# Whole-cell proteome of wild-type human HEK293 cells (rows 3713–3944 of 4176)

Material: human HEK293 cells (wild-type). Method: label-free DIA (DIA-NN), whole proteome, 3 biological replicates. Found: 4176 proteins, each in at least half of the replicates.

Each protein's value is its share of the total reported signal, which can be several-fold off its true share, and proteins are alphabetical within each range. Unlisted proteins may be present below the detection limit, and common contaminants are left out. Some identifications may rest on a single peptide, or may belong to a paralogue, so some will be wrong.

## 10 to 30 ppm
  ADGRL2 – Adhesion G protein-coupled receptor L2 [O95490]
  AFG2B – ATPase family gene 2 protein homolog B [Q9BVQ7]
  AMMECR1 – Nuclear protein AMMECR1 [Q9Y4X0]
  AP2B1 – AP-2 complex subunit beta [P63010]
  ARHGEF40 – Rho guanine nucleotide exchange factor 40 [Q8TER5]
  ARID4B – AT-rich interactive domain-containing protein 4B [Q4LE39]
  ARMC6 – Armadillo repeat-containing protein 6 [Q6NXE6]
  ARRB2 – Beta-arrestin-2 [P32121]
  CALCOCO1 – Calcium-binding and coiled-coil domain-containing protein 1 [Q9P1Z2]
  CCDC102A – Coiled-coil domain-containing protein 102A [Q96A19]
  CEP192 – Centrosomal protein of 192 kDa [Q8TEP8]
  CHD3 – Chromodomain-helicase-DNA-binding protein 3 [Q12873]
  CHPT1 – Cholinephosphotransferase 1 [Q8WUD6]
  COQ8A – Atypical kinase COQ8A, mitochondrial [Q8NI60]
  CYFIP1 – Cytoplasmic FMR1-interacting protein 1 [Q7L576]
  DCLRE1A – DNA cross-link repair 1A protein [Q6PJP8]
  DDX41 – Probable ATP-dependent RNA helicase DDX41 [Q9UJV9]
  DNAJB2 – DnaJ homolog subfamily B member 2 [P25686]
  DNAJB6 – DnaJ homolog subfamily B member 6 [O75190]
  DNAJC13 – DnaJ homolog subfamily C member 13 [O75165]
  EFL1 – Elongation factor-like GTPase 1 [Q7Z2Z2]
  ERAP2 – Endoplasmic reticulum aminopeptidase 2 [Q6P179]
  FAM169A – Soluble lamin-associated protein of 75 kDa [Q9Y6X4]
  FARP1 – FERM, ARHGEF and pleckstrin domain-containing protein 1 [Q9Y4F1]
  FBXL20 – F-box/LRR-repeat protein 20 [Q96IG2]
  FKBP1B – Peptidyl-prolyl cis-trans isomerase FKBP1B [P68106]
  HAGH – Hydroxyacylglutathione hydrolase, mitochondrial [Q16775]
  HELLS – Lymphoid-specific helicase [Q9NRZ9]
  HMCES – Abasic site processing protein HMCES [Q96FZ2]
  KANSL3 – KAT8 regulatory NSL complex subunit 3 [Q9P2N6]
  KTI12 – Protein KTI12 homolog [Q96EK9]
  LBR – Delta(14)-sterol reductase LBR [Q14739]
  LUC7L3 – Luc7-like protein 3 [O95232]
  MAP3K11 – Mitogen-activated protein kinase kinase kinase 11 [Q16584]
  MED16 – Mediator of RNA polymerase II transcription subunit 16 [Q9Y2X0]
  MED28 – Mediator of RNA polymerase II transcription subunit 28 [Q9H204]
  MISP – Mitotic interactor and substrate of PLK1 [Q8IVT2]
  MPDZ – Multiple PDZ domain protein [O75970]
  MRPL15 – Large ribosomal subunit protein uL15m [Q9P015]
  MRPL39 – Large ribosomal subunit protein mL39 [Q9NYK5]
  MRPS21 – Small ribosomal subunit protein bS21m [P82921]
  NOL3 – Nucleolar protein 3 [O60936]
  NOTCH2 – Neurogenic locus notch homolog protein 2 [Q04721]
  NSL1 – Kinetochore-associated protein NSL1 homolog [Q96IY1]
  PDK3 – [Pyruvate dehydrogenase (acetyl-transferring)] kinase isozyme 3, mitochondrial [Q15120]
  PKD2 – Polycystin-2 [Q13563]
  PLGRKT – Plasminogen receptor (KT) [Q9HBL7]
  PTCD3 – Small ribosomal subunit protein mS39 [Q96EY7]
  PTPMT1 – Phosphatidylglycerophosphatase and protein-tyrosine phosphatase 1 [Q8WUK0]
  RCC1L – RCC1-like G exchanging factor-like protein [Q96I51]
  RFC5 – Replication factor C subunit 5 [P40937]
  RIPOR1 – Rho family-interacting cell polarization regulator 1 [Q6ZS17]
  SALL3 – Sal-like protein 3 [Q9BXA9]
  SKIC2 – Superkiller complex protein 2 [Q15477]
  SLC39A14 – Metal cation symporter ZIP14 [Q15043]
  SMPD4 – Sphingomyelin phosphodiesterase 4 [Q9NXE4]
  SNRNP40 – U5 small nuclear ribonucleoprotein 40 kDa protein [Q96DI7]
  STK38 – Serine/threonine-protein kinase 38 [Q15208]
  TBC1D12 – TBC1 domain family member 12 [O60347]
  TICRR – Treslin [Q7Z2Z1]
  TM9SF4 – Transmembrane 9 superfamily member 4 [Q92544]
  TRAPPC8 – Trafficking protein particle complex subunit 8 [Q9Y2L5]
  TXLNA – Alpha-taxilin [P40222]
  TXLNG – Gamma-taxilin [Q9NUQ3]
  VPS13C – Intermembrane lipid transfer protein VPS13C [Q709C8]
  WDR4 – tRNA (guanine-N(7)-)-methyltransferase non-catalytic subunit WDR4 [P57081]
  WDR55 – WD repeat-containing protein 55 [Q9H6Y2]
  WDR6 – tRNA (34-2'-O)-methyltransferase regulator WDR6 [Q9NNW5]
  WRAP53 – Telomerase Cajal body protein 1 [Q9BUR4]
  XAB2 – Pre-mRNA-splicing factor SYF1 [Q9HCS7]
  ZBTB10 – Zinc finger and BTB domain-containing protein 10 [Q96DT7]

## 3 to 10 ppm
  AASS – Alpha-aminoadipic semialdehyde synthase, mitochondrial [Q9UDR5]
  ABHD10 – Palmitoyl-protein thioesterase ABHD10, mitochondrial [Q9NUJ1]
  ABHD12 – Lysophosphatidylserine lipase ABHD12 [Q8N2K0]
  ABTB3 – Ankyrin repeat- and BTB/POZ domain-containing protein 3 [A6QL63]
  ACTN1 – Alpha-actinin-1 [P12814]
  ACTR8 – Actin-related protein 8 [Q9H981]
  ADAM15 – Disintegrin and metalloproteinase domain-containing protein 15 [Q13444]
  ADGRE5 – Adhesion G protein-coupled receptor E5 [P48960]
  ADPRS – ADP-ribosylhydrolase ARH3 [Q9NX46]
  AFF4 – AF4/FMR2 family member 4 [Q9UHB7]
  AKAP10 – A-kinase anchor protein 10, mitochondrial [O43572]
  ANAPC7 – Anaphase-promoting complex subunit 7 [Q9UJX3]
  ANKRD49 – Ankyrin repeat domain-containing protein 49 [Q8WVL7]
  ANKRD52 – Serine/threonine-protein phosphatase 6 regulatory ankyrin repeat subunit C [Q8NB46]
  ANKZF1 – tRNA endonuclease ANKZF1 [Q9H8Y5]
  APOOL – MICOS complex subunit MIC27 [Q6UXV4]
  ARFIP2 – Arfaptin-2 [P53365]
  ARHGAP35 – Rho GTPase-activating protein 35 [Q9NRY4]
  ARMC10 – Armadillo repeat-containing protein 10 [Q8N2F6]
  ARRDC1 – Arrestin domain-containing protein 1 [Q8N5I2]
  ARSA – Arylsulfatase A [P15289]
  ASCC3 – Activating signal cointegrator 1 complex subunit 3 [Q8N3C0]
  ASPH – Aspartyl/asparaginyl beta-hydroxylase [Q12797]
  ATF7IP – Activating transcription factor 7-interacting protein 1 [Q6VMQ6]
  ATP6V0A2 – V-type proton ATPase 116 kDa subunit a 2 [Q9Y487]
  ATP6V1C1 – V-type proton ATPase subunit C 1 [P21283]
  ATXN1L – Ataxin-1-like [P0C7T5]
  BCAS3 – BCAS3 microtubule associated cell migration factor [Q9H6U6]
  BIRC3 – Baculoviral IAP repeat-containing protein 3 [Q13489]
  BRAP – BRCA1-associated protein [Q7Z569]
  BUD13 – BUD13 homolog [Q9BRD0]
  C11orf54 – Ester hydrolase C11orf54 [Q9H0W9]
  C2CD4C – C2 calcium-dependent domain-containing protein 4C [Q8TF44]
  CAPZA2 – F-actin-capping protein subunit alpha-2 [P47755]
  CASK – Peripheral plasma membrane protein CASK [O14936]
  CCNA2 – Cyclin-A2 [P20248]
  CDC16 – Cell division cycle protein 16 homolog [Q13042]
  CDPF1 – Cysteine-rich DPF motif domain-containing protein 1 [Q6NVV7]
  CEP44 – Centrosomal protein of 44 kDa [Q9C0F1]
  CEP55 – Centrosomal protein of 55 kDa [Q53EZ4]
  CLPTM1 – Putative lipid scramblase CLPTM1 [O96005]
  CNOT11 – CCR4-NOT transcription complex subunit 11 [Q9UKZ1]
  COBL – Protein cordon-bleu [O75128]
  COX7A2L – Cytochrome c oxidase subunit 7A2-like, mitochondrial [O14548]
  CTNNAL1 – Alpha-catulin [Q9UBT7]
  CUEDC1 – CUE domain-containing protein 1 [Q9NWM3]
  CUL4B – Cullin-4B [Q13620]
  DPCD – Protein DPCD [Q9BVM2]
  EPOP – Elongin BC and Polycomb repressive complex 2-associated protein [A6NHQ4]
  FAF2 – FAS-associated factor 2 [Q96CS3]
  FER – Tyrosine-protein kinase Fer [P16591]
  FUT11 – GDP-fucose protein O-fucosyltransferase 4 [Q495W5]
  GNAI3 – Guanine nucleotide-binding protein G(i) subunit alpha-3 [P08754]
  GSTK1 – Glutathione S-transferase kappa 1 [Q9Y2Q3]
  GTPBP6 – Putative GTP-binding protein 6 [O43824]
  HDAC3 – Histone deacetylase 3 [O15379]
  HERC4 – Probable E3 ubiquitin-protein ligase HERC4 [Q5GLZ8]
  HIKESHI – Protein Hikeshi [Q53FT3]
  HMG20A – High mobility group protein 20A [Q9NP66]
  HTATSF1 – 17S U2 SnRNP complex component HTATSF1 [O43719]
  ILRUN – Protein ILRUN [Q9H6K1]
  IMMP2L – Mitochondrial inner membrane protease subunit 2 [Q96T52]
  INO80B – INO80 complex subunit B [Q9C086]
  INPP5E – Phosphatidylinositol polyphosphate 5-phosphatase type IV [Q9NRR6]
  JADE1 – Protein Jade-1 [Q6IE81]
  JMJD1C – Probable JmjC domain-containing histone demethylation protein 2C [Q15652]
  KAT8 – Histone acetyltransferase KAT8 [Q9H7Z6]
  KIF1A – Kinesin-like protein KIF1A [Q12756]
  KLHL42 – Kelch-like protein 42 [Q9P2K6]
  KRAS – GTPase KRas [P01116]
  L3HYPDH – Trans-3-hydroxy-L-proline dehydratase [Q96EM0]
  LOXL1 – Lysyl oxidase homolog 1 [Q08397]
  LRRC8E – Volume-regulated anion channel subunit LRRC8E [Q6NSJ5]
  MAZ – Myc-associated zinc finger protein [P56270]
  MBD1 – Methyl-CpG-binding domain protein 1 [Q9UIS9]
  MECOM – Histone-lysine N-methyltransferase MECOM [Q03112]
  MED15 – Mediator of RNA polymerase II transcription subunit 15 [Q96RN5]
  MEMO1 – Protein MEMO1 [Q9Y316]
  MFAP1 – Microfibrillar-associated protein 1 [P55081]
  MPHOSPH10 – U3 small nucleolar ribonucleoprotein protein MPP10 [O00566]
  MTRF1L – Peptide chain release factor 1-like, mitochondrial [Q9UGC7]
  NCOA3 – Nuclear receptor coactivator 3 [Q9Y6Q9]
  NDC80 – Kinetochore protein NDC80 homolog [O14777]
  NEBL – Nebulette [O76041]
  NEPRO – Nucleolus and neural progenitor protein [Q6NW34]
  NFYA – Nuclear transcription factor Y subunit alpha [P23511]
  NME4 – Nucleoside diphosphate kinase, mitochondrial [O00746]
  NR2C2 – Nuclear receptor subfamily 2 group C member 2 [P49116]
  NT5C – 5'(3')-deoxyribonucleotidase, cytosolic type [Q8TCD5]
  NUDT10 – Diphosphoinositol polyphosphate phosphohydrolase 3-alpha [Q8NFP7]
  PCCB – Propionyl-CoA carboxylase beta chain, mitochondrial [P05166]
  PDSS2 – All trans-polyprenyl-diphosphate synthase PDSS2 [Q86YH6]
  PDZD8 – PDZ domain-containing protein 8 [Q8NEN9]
  PEPD – Xaa-Pro dipeptidase [P12955]
  POLR2D – DNA-directed RNA polymerase II subunit RPB4 [O15514]
  POLR3F – DNA-directed RNA polymerase III subunit RPC6 [Q9H1D9]
  POLRMT – DNA-directed RNA polymerase, mitochondrial [O00411]
  PPP2R2D – Serine/threonine-protein phosphatase 2A 55 kDa regulatory subunit B delta isoform [Q66LE6]
  PPP2R5E – Serine/threonine-protein phosphatase 2A 56 kDa regulatory subunit epsilon isoform [Q16537]
  PRKACA – cAMP-dependent protein kinase catalytic subunit alpha [P17612]
  PRPSAP1 – Phosphoribosyl pyrophosphate synthase-associated protein 1 [Q14558]
  PTCD1 – Pentatricopeptide repeat-containing protein 1, mitochondrial [O75127]
  PTPRJ – Receptor-type tyrosine-protein phosphatase eta [Q12913]
  PTRH2 – Peptidyl-tRNA hydrolase 2, mitochondrial [Q9Y3E5]
  PURB – Transcriptional regulator protein Pur-beta [Q96QR8]
  QRICH2 – Glutamine-rich protein 2 [Q9H0J4]
  R3HDM1 – R3H domain-containing protein 1 [Q15032]
  RAB3GAP1 – Rab3 GTPase-activating protein catalytic subunit [Q15042]
  RAD9A – Cell cycle checkpoint control protein RAD9A [Q99638]
  RBM25 – RNA-binding protein 25 [P49756]
  RBM47 – RNA-binding protein 47 [A0AV96]
  RIPK2 – Receptor-interacting serine/threonine-protein kinase 2 [O43353]
  RNF187 – E3 ubiquitin-protein ligase RNF187 [Q5TA31]
  RNMT – mRNA cap guanine-N(7) methyltransferase [O43148]
  RPS27L – Ribosomal protein eS27-like [Q71UM5]
  RPTOR – Regulatory-associated protein of mTOR [Q8N122]
  RRAGB – Ras-related GTP-binding protein B [Q5VZM2]
  SDE2 – Splicing regulator SDE2 [Q6IQ49]
  SEC23B – Protein transport protein Sec23B [Q15437]
  SEC24A – Protein transport protein Sec24A [O95486]
  SLC16A1 – Monocarboxylate transporter 1 [P53985]
  SLC4A2 – Anion exchange protein 2 [P04920]
  SMAD4 – Mothers against decapentaplegic homolog 4 [Q13485]
  SNRPA – U1 small nuclear ribonucleoprotein A [P09012]
  SPTB – Spectrin beta chain, erythrocytic [P11277]
  SRGAP2 – SLIT-ROBO Rho GTPase-activating protein 2 [O75044]
  SRSF4 – Serine/arginine-rich splicing factor 4 [Q08170]
  STK10 – Serine/threonine-protein kinase 10 [O94804]
  STT3A – Dolichyl-diphosphooligosaccharide--protein glycosyltransferase subunit STT3A [P46977]
  STX4 – Syntaxin-4 [Q12846]
  SVIL – Supervillin [O95425]
  TANGO6 – Transport and Golgi organization protein 6 homolog [Q9C0B7]
  TBC1D10A – TBC1 domain family member 10A [Q9BXI6]
  TIMM21 – Mitochondrial import inner membrane translocase subunit Tim21 [Q9BVV7]
  TMF1 – TATA element modulatory factor [P82094]
  TRIM41 – E3 ubiquitin-protein ligase TRIM41 [Q8WV44]
  TRMT1L – tRNA (guanine(27)-N(2))-dimethyltransferase [Q7Z2T5]
  TTC38 – Tetratricopeptide repeat protein 38 [Q5R3I4]
  TTI2 – TELO2-interacting protein 2 [Q6NXR4]
  TTN – Titin [Q8WZ42]
  UBE2D1 – Ubiquitin-conjugating enzyme E2 D1 [P51668]
  UBE2G2 – Ubiquitin-conjugating enzyme E2 G2 [P60604]
  UBIAD1 – UbiA prenyltransferase domain-containing protein 1 [Q9Y5Z9]
  UCK1 – Uridine-cytidine kinase 1 [Q9HA47]
  URI1 – Unconventional prefoldin RPB5 interactor 1 [O94763]
  USF2 – Upstream stimulatory factor 2 [Q15853]
  USP42 – Ubiquitin carboxyl-terminal hydrolase 42 [Q9H9J4]
  VKORC1L1 – Vitamin K epoxide reductase complex subunit 1-like protein 1 [Q8N0U8]
  VMAC – Vimentin-type intermediate filament-associated coiled-coil protein [Q2NL98]
  VWA8 – von Willebrand factor A domain-containing protein 8 [A3KMH1]
  WARS2 – Tryptophan--tRNA ligase, mitochondrial [Q9UGM6]
  WDR54 – WD repeat-containing protein 54 [Q9H977]
  WDR59 – GATOR2 complex protein WDR59 [Q6PJI9]
  WIPF3 – WAS/WASL-interacting protein family member 3 [A6NGB9]
  ZC3H8 – Zinc finger CCCH domain-containing protein 8 [Q8N5P1]
  ZGPAT – Zinc finger CCCH-type with G patch domain-containing protein [Q8N5A5]
  ZKSCAN8 – Zinc finger protein with KRAB and SCAN domains 8 [Q15776]
  ZMAT3 – Zinc finger matrin-type protein 3 [Q9HA38]
  ZNF462 – Zinc finger protein 462 [Q96JM2]
  ZNF8 – Zinc finger protein 8 [P17098]
  ZZZ3 – ZZ-type zinc finger-containing protein 3 [Q8IYH5]